## PA0562 – Probable hydrolase in Pseudomonas aeruginosa

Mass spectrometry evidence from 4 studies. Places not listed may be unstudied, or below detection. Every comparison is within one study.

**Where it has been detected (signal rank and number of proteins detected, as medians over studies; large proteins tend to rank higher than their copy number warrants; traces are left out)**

  cultured cells	rank 1400 of 3100 (2 studies, 1300 to 1500)

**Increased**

  Pseudomonas aeruginosa PAO1 cells | 10 µM D3 vs DMSO | 1.7x (n=4)

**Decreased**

  Pseudomonas aeruginosa clinical isolate LESB58 grown in cation-adjusted Mueller-Hinton broth | carbenicillin (4 h) vs untreated 4 h control | 4.1x (n=4)
  Pseudomonas aeruginosa clinical isolate LESB58 grown in cation-adjusted Mueller-Hinton broth | piperacillin (4 h) vs untreated 4 h control | 2.3x (n=4)